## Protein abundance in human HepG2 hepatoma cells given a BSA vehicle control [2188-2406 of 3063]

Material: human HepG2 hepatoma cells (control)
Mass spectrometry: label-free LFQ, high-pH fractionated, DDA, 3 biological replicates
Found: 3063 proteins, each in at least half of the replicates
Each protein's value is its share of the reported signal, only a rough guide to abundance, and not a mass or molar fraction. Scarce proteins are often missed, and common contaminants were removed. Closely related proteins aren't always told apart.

| Gene | Protein | Abundance (ppm) | Seen in |
| --- | --- | --- | --- |
| ASNS | Asparagine synthetase [glutamine-hydrolyzing] | 46 | 3/3 |
| FKBP15 | FK506-binding protein 15 | 46 | 3/3 |
| SAP30BP | SAP30-binding protein | 46 | 3/3 |
| RING1 | E3 ubiquitin-protein ligase RING1 | 46 | 2/3 |
| FMNL2 | Formin-like protein 2 | 46 | 2/3 |
| MRPL2 | Large ribosomal subunit protein uL2m | 46 | 3/3 |
| CHTOP | Chromatin target of PRMT1 protein | 46 | 2/3 |
| SUPV3L1 | ATP-dependent RNA helicase SUPV3L1, mitochondrial | 46 | 3/3 |
| FAM3C | Protein FAM3C | 46 | 2/3 |
| PDS5B | Sister chromatid cohesion protein PDS5 homolog B | 46 | 3/3 |
| D2HGDH | D-2-hydroxyglutarate dehydrogenase, mitochondrial | 46 | 2/3 |
| LAS1L | Ribosomal biogenesis protein LAS1L | 46 | 2/3 |
| BCCIP | BRCA2 and CDKN1A-interacting protein | 46 | 2/3 |
| DCTD | Deoxycytidylate deaminase | 46 | 3/3 |
| RBM19 | Probable RNA-binding protein 19 | 45 | 3/3 |
| ADRM1 | Proteasomal ubiquitin receptor ADRM1 | 45 | 2/3 |
| NOP9 | Nucleolar protein 9 | 45 | 2/3 |
| DNAJB12 | DnaJ homolog subfamily B member 12 | 45 | 2/3 |
| ARF6 | ADP-ribosylation factor 6 | 45 | 2/3 |
| NOC3L | Nucleolar complex protein 3 homolog | 45 | 2/3 |
| PTPA | Serine/threonine-protein phosphatase 2A activator | 45 | 2/3 |
| APOL1 | Apolipoprotein L1 | 45 | 3/3 |
| STAM | Signal transducing adapter molecule 1 | 45 | 3/3 |
| NOP16 | Nucleolar protein 16 | 45 | 2/3 |
| MGMT | Methylated-DNA--protein-cysteine methyltransferase | 45 | 3/3 |
| WASHC5 | WASH complex subunit 5 | 45 | 3/3 |
| PPP4R1 | Serine/threonine-protein phosphatase 4 regulatory subunit 1 | 45 | 3/3 |
| DBR1 | Lariat debranching enzyme | 45 | 3/3 |
| TRIP11 | Thyroid receptor-interacting protein 11 | 45 | 2/3 |
| MVK | Mevalonate kinase | 45 | 2/3 |
| RIOX1 | Ribosomal oxygenase 1 | 45 | 3/3 |
| SUGP2 | SURP and G-patch domain-containing protein 2 | 45 | 2/3 |
| HNRNPH2 | Heterogeneous nuclear ribonucleoprotein H2 | 44 | 2/3 |
| RABGAP1 | Rab GTPase-activating protein 1 | 44 | 3/3 |
| BROX | BRO1 domain-containing protein BROX | 44 | 3/3 |
| SRGAP2 | SLIT-ROBO Rho GTPase-activating protein 2 | 44 | 3/3 |
| ITGA6 | Integrin alpha-6 | 44 | 3/3 |
| TRIOBP | TRIO and F-actin-binding protein | 44 | 2/3 |
| CCDC12 | Coiled-coil domain-containing protein 12 | 44 | 3/3 |
| COA6 | Cytochrome c oxidase assembly factor 6 homolog | 44 | 2/3 |
| CHCHD2/CHCHD2P9 | Coiled-coil-helix-coiled-coil-helix domain-containing protein 2 | 44 | 3/3 |
| ROCK1 | Rho-associated protein kinase 1 | 44 | 3/3 |
| DIDO1 | Death-inducer obliterator 1 | 44 | 3/3 |
| NAE1 | NEDD8-activating enzyme E1 regulatory subunit | 44 | 2/3 |
| RABEPK | Rab9 effector protein with kelch motifs | 44 | 3/3 |
| PLXNB2 | Plexin-B2 | 44 | 3/3 |
| MRPL32 | Large ribosomal subunit protein bL32m | 44 | 3/3 |
| GET3 | ATPase GET3 | 44 | 2/3 |
| RETREG3 | Reticulophagy regulator 3 | 44 | 2/3 |
| LDAH | Lipid droplet-associated hydrolase | 44 | 2/3 |
| DHX36 | ATP-dependent DNA/RNA helicase DHX36 | 44 | 3/3 |
| SEC23B | Protein transport protein Sec23B | 44 | 2/3 |
| MRM1 | rRNA methyltransferase 1, mitochondrial | 43 | 2/3 |
| DDX50 | ATP-dependent RNA helicase DDX50 | 43 | 3/3 |
| SAFB2 | Scaffold attachment factor B2 | 43 | 3/3 |
| CRTAP | Cartilage-associated protein | 43 | 2/3 |
| TUBG1/TUBG2 | Tubulin gamma-1 chain | 43 | 2/3 |
| PDCD10 | Programmed cell death protein 10 | 43 | 2/3 |
| DDX49 | Probable ATP-dependent RNA helicase DDX49 | 43 | 3/3 |
| TRMT11 | tRNA (guanine(10)-N(2))-methyltransferase TRMT11 | 43 | 2/3 |
| TOP2B | DNA topoisomerase 2-beta | 43 | 2/3 |
| FNDC3A | Fibronectin type-III domain-containing protein 3A | 43 | 3/3 |
| USP36 | Ubiquitin carboxyl-terminal hydrolase 36 | 43 | 2/3 |
| COPS5 | COP9 signalosome complex subunit 5 | 43 | 2/3 |
| MTHFD2 | Bifunctional methylenetetrahydrofolate dehydrogenase/cyclohydrolase, mitochondrial | 43 | 2/3 |
| MYO9B | Unconventional myosin-IXb | 43 | 2/3 |
| PHKB | Phosphorylase b kinase regulatory subunit beta | 43 | 2/3 |
| RCL1 | RNA 3'-terminal phosphate cyclase-like protein | 43 | 2/3 |
| HIP1R | Huntingtin-interacting protein 1-related protein | 43 | 3/3 |
| BRAT1 | Integrator complex assembly factor BRAT1 | 43 | 3/3 |
| ATXN2 | Ataxin-2 | 43 | 2/3 |
| TBC1D24 | TBC1 domain family member 24 | 43 | 2/3 |
| KYAT3 | Kynurenine--oxoglutarate transaminase 3 | 43 | 2/3 |
| FAHD1 | Oxaloacetate tautomerase FAHD1, mitochondrial | 42 | 3/3 |
| DMTN | Dematin | 42 | 3/3 |
| ABRAXAS2 | BRISC complex subunit Abraxas 2 | 42 | 3/3 |
| KIF15 | Kinesin-like protein KIF15 | 42 | 3/3 |
| PAXBP1 | PAX3- and PAX7-binding protein 1 | 42 | 3/3 |
| FASTKD5 | FAST kinase domain-containing protein 5, mitochondrial | 42 | 2/3 |
| KIF21A | Kinesin-like protein KIF21A | 42 | 3/3 |
| RARS2 | Probable arginine--tRNA ligase, mitochondrial | 42 | 2/3 |
| RPS6KA1 | Ribosomal protein S6 kinase alpha-1 | 42 | 2/3 |
| METTL14 | N(6)-adenosine-methyltransferase non-catalytic subunit METTL14 | 42 | 3/3 |
| NAA10 | N-alpha-acetyltransferase 10 | 42 | 3/3 |
| NIPBL | Nipped-B-like protein | 42 | 2/3 |
| KNOP1 | Lysine-rich nucleolar protein 1 | 42 | 3/3 |
| HELLS | Lymphoid-specific helicase | 42 | 2/3 |
| EMC2 | ER membrane protein complex subunit 2 | 42 | 2/3 |
| PEX14 | Peroxisomal membrane protein PEX14 | 42 | 3/3 |
| MAP2K1 | Dual specificity mitogen-activated protein kinase kinase 1 | 42 | 2/3 |
| AIP | AH receptor-interacting protein | 42 | 2/3 |
| F8A1 | 40-kDa huntingtin-associated protein | 42 | 2/3 |
| RAB3GAP1 | Rab3 GTPase-activating protein catalytic subunit | 42 | 2/3 |
| TBC1D13 | TBC1 domain family member 13 | 42 | 3/3 |
| COX17 | Cytochrome c oxidase copper chaperone | 41 | 2/3 |
| NAPG | Gamma-soluble NSF attachment protein | 41 | 3/3 |
| CPSF2 | Cleavage and polyadenylation specificity factor subunit 2 | 41 | 2/3 |
| EPS8L3 | Epidermal growth factor receptor kinase substrate 8-like protein 3 | 41 | 2/3 |
| WDR43 | WD repeat-containing protein 43 | 41 | 2/3 |
| POGLUT3 | Protein O-glucosyltransferase 3 | 41 | 2/3 |
| NDUFS5 | NADH dehydrogenase [ubiquinone] iron-sulfur protein 5 | 41 | 2/3 |
| NAGK | N-acetyl-D-glucosamine kinase | 41 | 3/3 |
| MCCC1 | Methylcrotonoyl-CoA carboxylase subunit alpha, mitochondrial | 41 | 2/3 |
| STK24 | Serine/threonine-protein kinase 24 | 41 | 3/3 |
| PRPS2 | Ribose-phosphate pyrophosphokinase 2 | 41 | 2/3 |
| MIPEP | Mitochondrial intermediate peptidase | 41 | 2/3 |
| NBN | Nibrin | 41 | 3/3 |
| PFKFB4 | 6-phosphofructo-2-kinase/fructose-2,6-bisphosphatase 4 | 41 | 2/3 |
| SH3GLB2 | Endophilin-B2 | 41 | 3/3 |
| ARHGAP17 | Rho GTPase-activating protein 17 | 41 | 3/3 |
| LIN28B | Protein lin-28 homolog B | 41 | 3/3 |
| RELA | Transcription factor p65 | 41 | 2/3 |
| ABCD1 | ATP-binding cassette sub-family D member 1 | 40 | 3/3 |
| ZNF318 | Zinc finger protein 318 | 40 | 3/3 |
| DR1 | Protein Dr1 | 40 | 2/3 |
| NHLRC2 | NHL repeat-containing protein 2 | 40 | 3/3 |
| ELP3 | Elongator complex protein 3 | 40 | 3/3 |
| PSMG1 | Proteasome assembly chaperone 1 | 40 | 2/3 |
| SQSTM1 | Sequestosome-1 | 40 | 3/3 |
| GMPPA | Mannose-1-phosphate guanylyltransferase regulatory subunit alpha | 40 | 2/3 |
| MBOAT7 | Membrane-bound acylglycerophosphatidylinositol O-acyltransferase MBOAT7 | 40 | 2/3 |
| RAB11FIP3 | Rab11 family-interacting protein 3 | 40 | 3/3 |
| CGGBP1 | CGG triplet repeat-binding protein 1 | 40 | 3/3 |
| RPAP1 | RNA polymerase II-associated protein 1 | 40 | 3/3 |
| PRPSAP2 | Phosphoribosyl pyrophosphate synthase-associated protein 2 | 40 | 3/3 |
| RALA | Ras-related protein Ral-A | 40 | 2/3 |
| RAB18 | Ras-related protein Rab-18 | 40 | 2/3 |
| GNAI3 | Guanine nucleotide-binding protein G(i) subunit alpha-3 | 40 | 2/3 |
| GAPVD1 | GTPase-activating protein and VPS9 domain-containing protein 1 | 40 | 2/3 |
| ADAM10 | Disintegrin and metalloproteinase domain-containing protein 10 | 39 | 3/3 |
| NOC4L | Nucleolar complex protein 4 homolog | 39 | 2/3 |
| DNAJB6 | DnaJ homolog subfamily B member 6 | 39 | 3/3 |
| NCLN | BOS complex subunit NCLN | 39 | 3/3 |
| UNG | Uracil-DNA glycosylase | 39 | 3/3 |
| PDPK1/PDPK2P | 3-phosphoinositide-dependent protein kinase 1 | 39 | 2/3 |
| NUP35 | Nucleoporin NUP35 | 39 | 3/3 |
| LIN7C | Protein lin-7 homolog C | 39 | 2/3 |
| USP11 | Ubiquitin carboxyl-terminal hydrolase 11 | 39 | 3/3 |
| YME1L1 | ATP-dependent zinc metalloprotease YME1L1 | 39 | 3/3 |
| LZTFL1 | Leucine zipper transcription factor-like protein 1 | 39 | 2/3 |
| MAGED1 | Melanoma-associated antigen D1 | 39 | 2/3 |
| RAB11FIP4 | Rab11 family-interacting protein 4 | 39 | 2/3 |
| MRPS5 | Small ribosomal subunit protein uS5m | 39 | 2/3 |
| ARL6IP4 | ADP-ribosylation factor-like protein 6-interacting protein 4 | 39 | 3/3 |
| LPP | Lipoma-preferred partner | 39 | 2/3 |
| PIH1D1 | PIH1 domain-containing protein 1 | 39 | 2/3 |
| NDUFAF3 | NADH dehydrogenase [ubiquinone] 1 alpha subcomplex assembly factor 3 | 39 | 3/3 |
| PM20D2 | Xaa-Arg dipeptidase | 39 | 3/3 |
| STRN3 | Striatin-3 | 38 | 3/3 |
| GBF1 | Golgi-specific brefeldin A-resistance guanine nucleotide exchange factor 1 | 38 | 2/3 |
| ZHX2 | Zinc fingers and homeoboxes protein 2 | 38 | 3/3 |
| COA7 | Cytochrome c oxidase assembly factor 7 | 38 | 2/3 |
| SNF8 | Vacuolar-sorting protein SNF8 | 38 | 2/3 |
| RFC3 | Replication factor C subunit 3 | 38 | 2/3 |
| RBP1 | Retinol-binding protein 1 | 38 | 2/3 |
| SIL1 | Nucleotide exchange factor SIL1 | 38 | 3/3 |
| NT5E | 5'-nucleotidase | 38 | 2/3 |
| EDC4 | Enhancer of mRNA-decapping protein 4 | 38 | 2/3 |
| AQR | RNA helicase aquarius | 38 | 2/3 |
| GRB7 | Growth factor receptor-bound protein 7 | 38 | 3/3 |
| MIA2 | Melanoma inhibitory activity protein 2 | 38 | 3/3 |
| NCOR1 | Nuclear receptor corepressor 1 | 38 | 2/3 |
| GNA11 | Guanine nucleotide-binding protein subunit alpha-11 | 38 | 2/3 |
| ACTL6A | Actin-like protein 6A | 38 | 2/3 |
| CAPG | Macrophage-capping protein | 38 | 2/3 |
| PPP4R2 | Serine/threonine-protein phosphatase 4 regulatory subunit 2 | 38 | 3/3 |
| ATP2B1 | Plasma membrane calcium-transporting ATPase 1 | 38 | 3/3 |
| TUBGCP3 | Gamma-tubulin complex component 3 | 38 | 2/3 |
| SLC25A12 | Electrogenic aspartate/glutamate antiporter SLC25A12, mitochondrial | 38 | 2/3 |
| LARP4B | La-related protein 4B | 38 | 2/3 |
| USP13 | Ubiquitin carboxyl-terminal hydrolase 13 | 38 | 3/3 |
| DPP9 | Dipeptidyl peptidase 9 | 38 | 2/3 |
| WDR75 | WD repeat-containing protein 75 | 37 | 2/3 |
| TACO1 | Translational activator of cytochrome c oxidase 1 | 37 | 2/3 |
| PKP4 | Plakophilin-4 | 37 | 2/3 |
| XRCC1 | DNA repair protein XRCC1 | 37 | 3/3 |
| MXRA7 | Matrix-remodeling-associated protein 7 | 37 | 2/3 |
| TFB2M | Dimethyladenosine transferase 2, mitochondrial | 37 | 2/3 |
| GTF3C4 | General transcription factor 3C polypeptide 4 | 37 | 3/3 |
| PDK1 | [Pyruvate dehydrogenase (acetyl-transferring)] kinase isozyme 1, mitochondrial | 37 | 3/3 |
| OSGEP | tRNA N6-adenosine threonylcarbamoyltransferase | 37 | 3/3 |
| UBE4B | Ubiquitin conjugation factor E4 B | 37 | 3/3 |
| GNL2 | Nucleolar GTP-binding protein 2 | 37 | 2/3 |
| DHRS2 | Dehydrogenase/reductase SDR family member 2, mitochondrial | 37 | 3/3 |
| CEMIP2 | Cell surface hyaluronidase CEMIP2 | 37 | 2/3 |
| NEMF | Ribosome quality control complex subunit NEMF | 37 | 2/3 |
| NAGA | Alpha-N-acetylgalactosaminidase | 37 | 2/3 |
| PTK2 | Focal adhesion kinase 1 | 37 | 2/3 |
| KIF4A | Chromosome-associated kinesin KIF4A | 36 | 3/3 |
| KPNA4 | Importin subunit alpha-3 | 36 | 2/3 |
| GALNT1 | Polypeptide N-acetylgalactosaminyltransferase 1 | 36 | 2/3 |
| TMEM43 | Transmembrane protein 43 | 36 | 2/3 |
| DHX33 | ATP-dependent RNA helicase DHX33 | 36 | 3/3 |
| QSOX2 | Sulfhydryl oxidase 2 | 36 | 3/3 |
| BAG3 | BAG family molecular chaperone regulator 3 | 36 | 3/3 |
| NFKB1 | Nuclear factor NF-kappa-B p105 subunit | 36 | 3/3 |
| BYSL | Bystin | 36 | 2/3 |
| PLCG1 | 1-phosphatidylinositol 4,5-bisphosphate phosphodiesterase gamma-1 | 36 | 2/3 |
| PTRH2 | Peptidyl-tRNA hydrolase 2, mitochondrial | 36 | 2/3 |
| RBM26 | RNA-binding protein 26 | 36 | 2/3 |
| ATP6V1H | V-type proton ATPase subunit H | 36 | 3/3 |
| CWC22 | Pre-mRNA-splicing factor CWC22 homolog | 36 | 3/3 |
| ASH2L | Set1/Ash2 histone methyltransferase complex subunit ASH2 | 36 | 2/3 |
| PPL | Periplakin | 36 | 2/3 |
| FMO5 | Flavin-containing monooxygenase 5 | 36 | 2/3 |
| NGEF | Ephexin-1 | 36 | 2/3 |
| MRPL44 | Large ribosomal subunit protein mL44 | 36 | 2/3 |
| ACADS | Short-chain specific acyl-CoA dehydrogenase, mitochondrial | 36 | 2/3 |
| GIT1 | ARF GTPase-activating protein GIT1 | 36 | 2/3 |
| DCUN1D1 | DCN1-like protein 1 | 35 | 2/3 |
| LOX | Protein-lysine 6-oxidase | 35 | 3/3 |
| MTMR12 | Myotubularin-related protein 12 | 35 | 2/3 |
| RAB35 | Ras-related protein Rab-35 | 35 | 2/3 |
| KANK1 | KN motif and ankyrin repeat domain-containing protein 1 | 35 | 3/3 |
| EPS8 | Epidermal growth factor receptor kinase substrate 8 | 35 | 3/3 |
| IGBP1 | Immunoglobulin-binding protein 1 | 35 | 2/3 |
| KIF2A | Kinesin-like protein KIF2A | 35 | 3/3 |
| GOLGA2 | Golgin subfamily A member 2 | 35 | 3/3 |
| GNA13 | Guanine nucleotide-binding protein subunit alpha-13 | 35 | 2/3 |